## Arabidopsis thaliana At5g57170, MIF/D-DT-like 1 [AT5G57170]

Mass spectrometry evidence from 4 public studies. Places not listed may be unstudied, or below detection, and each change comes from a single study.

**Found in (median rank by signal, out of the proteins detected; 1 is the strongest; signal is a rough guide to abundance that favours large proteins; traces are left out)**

  leaf — #1500 of 3300 (2 studies, 1100 to 2000)

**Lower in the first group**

  12-day-old Arabidopsis thaliana seedlings; snap33-1 mutant vs wild type: 1.8-fold (n=3)
  Arabidopsis thaliana Col-0 plants; nitrogen starvation vs control with nitrogen: 1.9-fold (n=4)